== PEX18 Peroxisomal membrane protein PEX18, Saccharomyces cerevisiae [P38855] ==

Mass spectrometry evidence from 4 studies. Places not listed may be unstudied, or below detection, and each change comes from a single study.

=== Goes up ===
oleate vs glucose as carbon source, in whole cells of Saccharomyces cerevisiae strain BY4741: quantified only in oleate (n=4)

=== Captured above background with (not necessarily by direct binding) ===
Pex18-TPA pull-down vs untagged control pull-down, in IgG-Sepharose affinity purifications from oleate-grown Saccharomyces cerevisiae cells: 960× (n=3)

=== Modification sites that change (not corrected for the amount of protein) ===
S41 phosphorylation (P38855): rapamycin for 1 h vs untreated, in npr1 deletion cells, in Saccharomyces cerevisiae cells grown in synthetic dextrose complete medium: 3.6× higher (n=3)
S41 phosphorylation (P38855): nitrogen starvation vs exponential growth, wild type, in Saccharomyces cerevisiae wild-type cells grown in synthetic dextrose complete medium: 3.1× higher (n=6)